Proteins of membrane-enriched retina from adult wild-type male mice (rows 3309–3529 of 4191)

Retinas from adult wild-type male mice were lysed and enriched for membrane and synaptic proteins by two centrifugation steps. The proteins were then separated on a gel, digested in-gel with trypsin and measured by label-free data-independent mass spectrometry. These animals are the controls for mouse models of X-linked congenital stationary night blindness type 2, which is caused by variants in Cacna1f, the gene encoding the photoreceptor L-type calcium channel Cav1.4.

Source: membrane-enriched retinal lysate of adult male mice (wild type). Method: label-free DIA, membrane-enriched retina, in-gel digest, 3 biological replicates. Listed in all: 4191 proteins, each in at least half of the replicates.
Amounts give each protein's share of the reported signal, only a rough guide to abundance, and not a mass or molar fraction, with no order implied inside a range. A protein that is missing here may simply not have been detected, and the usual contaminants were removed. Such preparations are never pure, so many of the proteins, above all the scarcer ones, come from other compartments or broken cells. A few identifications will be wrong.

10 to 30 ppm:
* Aass: known location: mitochondrion
* Abca9: known location: membrane
* Abhd11: known location: mitochondrion
* Acat2: known location: cytoplasm and cytosol
* Ace: known location: cell membrane and cytoplasm
* Adcy6: known location: cell membrane and cell projection
* Adgra1: known location: membrane
* Afg2b: known location: cytoplasm and cytoskeleton
* Amigo2: known location: cell membrane and nucleus
* Anks1a: known location: cytoplasm and cell projection
* Ano6: known location: cell membrane
* Apba1: known location: cytoplasm and perinuclear region
* Arhgap44: known location: cell projection and dendritic spine
* Arsb: known location: lysosome and cell surface
* Asap2: known location: cytoplasm and Golgi
* Ash2l: known location: nucleus
* Astn1: known location: cell membrane and perikaryon
* Atcay: known location: cell projection and axon
* Atl3: known location: endoplasmic reticulum
* Atp12a: known location: apical cell membrane
* Atp6v1g2: known location: melanosome and cytoplasmic vesicle
* Atrn: known location: cell membrane
* Bnip3l: known location: nucleus and endoplasmic reticulum
* Bud31: known location: nucleus
* C4b: known location: secreted and cell surface
* Cacna1a: known location: cell membrane
* Casz1: known location: nucleus
* Cdc23
* Cdh20: known location: cell membrane
* Cdkal1: known location: endoplasmic reticulum
* Cend1: known location: membrane
* Chp1: known location: nucleus and cytoplasm
* Cluh: known location: cytoplasm and cytoplasmic granule
* Cnot7: known location: nucleus and cytoplasm
* Cnot9: known location: nucleus and cytoplasm
* Cog1: known location: Golgi
* Cops5: known location: cytoplasm and cytosol
* Cpeb4: known location: cytoplasm and cell projection
* Csnk2a2: known location: nucleus and cytoplasm
* Ctr9: known location: nucleus
* Cyp27a1: known location: mitochondrion
* Cyp46a1: known location: endoplasmic reticulum and microsome membrane
* Ddhd2: known location: cytoplasm and cytosol
* Ddr1: known location: cell membrane
* Ddx55: known location: nucleus and nucleoplasm
* Dek: known location: nucleus
* Dennd5a: known location: Golgi
* Dgkb: known location: postsynaptic cell membrane and cell membrane
* Dhdh
* Dhrs3: known location: membrane
* Dhx57
* Dipk2a: known location: Golgi and cytoplasmic vesicle
* Dnajc16: known location: endoplasmic reticulum
* Dner: known location: cell membrane
* Dpp9: known location: cytoplasm and cytosol
* Dtnb: known location: cytoplasm and postsynaptic density
* Dtymk
* Eci2: known location: mitochondrion and peroxisome
* Eif4enif1: known location: cytoplasm and nucleus
* Entpd4: known location: cytoplasmic vesicle and autophagosome membrane
* Ep400: known location: nucleus
* Ephb3: known location: cell membrane and cell projection
* Eppk1: known location: cytoplasm and cytoskeleton
* Erbb2/Erbb4: known location: cell membrane and cell projection
* Fen1: known location: nucleus and nucleolus
* Fkbp15: known location: cytoplasm and cell projection
* Fnta
* Frmpd1: known location: cytoplasm and cytosol
* Glra3: known location: postsynaptic cell membrane and synapse
* Golph3: known location: Golgi and mitochondrion
* Grid2: known location: postsynaptic cell membrane
* Heatr3
* Hexb: known location: lysosome and cytoplasmic vesicle
* Ift140: known location: cytoplasm and cytoskeleton
* Ift172: known location: cell projection and cilium
* Igbp1: known location: cytoplasm
* Igf2r: known location: Golgi and endosome membrane
* Ints3: known location: nucleus and cytoplasm
* Iqgap1: known location: cell membrane and nucleus
* Irgm1: known location: Golgi and cell membrane
* Itch: known location: cell membrane and cytoplasm
* Kcna4: known location: cell membrane and cell projection
* Kcnb2: known location: cell membrane and perikaryon
* Kctd16: known location: presynaptic cell membrane and postsynaptic cell membrane
* Kdm3b: known location: nucleus
* Kdr: known location: cell junction and endoplasmic reticulum
* Klc1: known location: cell projection and growth cone
* Klhl29
* Klhl36
* Kpna3: known location: cytoplasm and nucleus
* Kyat1: known location: cytoplasm and cytosol
* Larp4: known location: cytoplasm and stress granule
* Leo1: known location: nucleus
* Letm1: known location: mitochondrion
* Lrch3: known location: cytoplasm
* Lrrc8b: known location: cell membrane and endoplasmic reticulum
* Lsm14a: known location: cytoplasm and p-body
* Maged1: known location: nucleus and cytoplasm
* Man2b1: known location: lysosome
* Mboat2: known location: endoplasmic reticulum
* Mecp2: known location: nucleus
* Med24: known location: nucleus
* Megf8: known location: membrane
* Mesd: known location: endoplasmic reticulum
* Metap2: known location: cytoplasm
* Mon1a
* Mrpl17: known location: mitochondrion
* Mrpl23: known location: mitochondrion
* Mrpl39: known location: mitochondrion
* Mtmr1: known location: cell membrane and cytoplasm
* Mtss2: known location: cytoplasm and cell projection
* Myo5b: known location: cytoplasm
* Nans: known location: cytoplasm
* Napepld: known location: Golgi and early endosome membrane
* Nat14: known location: membrane
* Ncor1: known location: nucleus
* Nedd4l: known location: cytoplasm and Golgi
* Ngly1: known location: cytoplasm
* Nme3: known location: mitochondrion and cytoplasm
* Nol10: known location: nucleus and nucleolus
* Nrbp1: known location: cytoplasm and cell cortex
* Nsdhl: known location: endoplasmic reticulum and lipid droplet
* Ntng2: known location: cell membrane
* Numb: known location: cell membrane and endosome membrane
* Nup188: known location: nucleus and nuclear pore complex
* Nup210: known location: nucleus and nuclear pore complex
* Nup214: known location: nucleus and nuclear pore complex
* Otud7b: known location: cytoplasm and nucleus
* Pak1ip1: known location: nucleus and nucleolus
* Parp9: known location: cytoplasm and cytosol
* Pcnx3: known location: membrane
* Pde2a: known location: cytoplasm and mitochondrion
* Pdpk1: known location: cytoplasm and nucleus
* Pepd
* Pex1: known location: cytoplasm and cytosol
* Pex11b: known location: peroxisome
* Pld2: known location: cell membrane
* Polrmt: known location: mitochondrion
* Ppp1r13b: known location: cytoplasm and nucleus
* Ppp2r5a: known location: cytoplasm and nucleus
* Ppp4r3a: known location: cytoplasm and cytoskeleton
* Ppp6r2: known location: cytoplasm
* Prkcq: known location: cytoplasm and cell membrane
* Prrt4: known location: membrane
* Ptrh2: known location: mitochondrion
* Qrsl1: known location: mitochondrion
* Rab24: known location: cytoplasm and cytosol
* Radil
* Rap1gap2: known location: cytoplasm
* Rbm7: known location: nucleus and nucleoplasm
* Rfc5: known location: nucleus
* Rheb: known location: endomembrane system and lysosome
* Rimbp2: known location: cell membrane and synapse
* Riox1: known location: nucleus and nucleolus
* Rmc1: known location: lysosome and late endosome membrane
* Rnf40: known location: nucleus
* Robo2: known location: membrane
* Rundc3a
* Scn2a: known location: cell membrane
* Scrn2
* Scyl1: known location: cytoplasm and cytoskeleton
* Sec11a: known location: endoplasmic reticulum
* Serinc1: known location: endoplasmic reticulum
* Sgpl1: known location: endoplasmic reticulum
* Sgpp1: known location: endoplasmic reticulum and cell membrane
* Shoc2: known location: cytoplasm and nucleus
* Sil1: known location: endoplasmic reticulum
* Slc12a4: known location: cell membrane
* Slc7a2: known location: cell membrane
* Smarca2: known location: nucleus
* Smg9
* Snph: known location: membrane and synapse
* Snx19: known location: early endosome membrane and cytoplasmic vesicle membrane
* Snx25: known location: endosome membrane
* Snx9: known location: cytoplasmic vesicle membrane and cell membrane
* Sorcs1: known location: membrane
* Spice1: known location: cytoplasm and cytoskeleton
* Sqstm1: known location: cytoplasmic vesicle and autophagosome
* Stam: known location: cytoplasm and early endosome membrane
* Stat3: known location: cytoplasm and nucleus
* Stim2: known location: endoplasmic reticulum
* Sugp1: known location: nucleus
* Taf2: known location: nucleus
* Tapbp: known location: endoplasmic reticulum
* Tapt1: known location: cytoplasm and cytoskeleton
* Tbc1d5: known location: endosome membrane and cytoplasmic vesicle
* Tctn3: known location: membrane
* Tent4b: known location: nucleus and nucleolus
* Thada
* Them4: known location: cell membrane and cell projection
* Tmcc1: known location: endoplasmic reticulum
* Tmem132e: known location: membrane
* Tmem143: known location: membrane
* Tmem231: known location: cell projection and cilium membrane
* Tmem35a: known location: peroxisome and cytoplasmic vesicle
* Tnpo3: known location: nucleus and cytoplasm
* Trhde: known location: membrane
* Trip12: known location: nucleus and nucleoplasm
* Trmt1l: known location: nucleus and nucleolus
* Tsnax: known location: cytoplasm and perinuclear region
* Tubgcp6: known location: cytoplasm and cytoskeleton
* Uap1l1
* Uba6
* Unc45a: known location: cytoplasm and perinuclear region
* Usp33: known location: cytoplasm and perinuclear region
* Utp20: known location: nucleus and nucleolus
* Vasp: known location: cytoplasm and cytoskeleton
* Vps28: known location: cell membrane and late endosome membrane
* Vps37c: known location: late endosome membrane
* Vps53: known location: Golgi and endosome membrane
* Wasf1: known location: cytoplasm and cytoskeleton
* Wdr35: known location: cytoplasm and cytoskeleton
* Wtap: known location: nucleus and nucleoplasm
* Wwp2: known location: nucleus
* Xpr1: known location: cell membrane
* Ykt6: known location: cytoplasm and cytosol
* Ythdc2: known location: cytoplasm and perinuclear region
* Zc3h13: known location: nucleus and nucleoplasm
* Zfyve1: known location: Golgi and endoplasmic reticulum
* Zyx: known location: cytoplasm and cytoskeleton
* Zzef1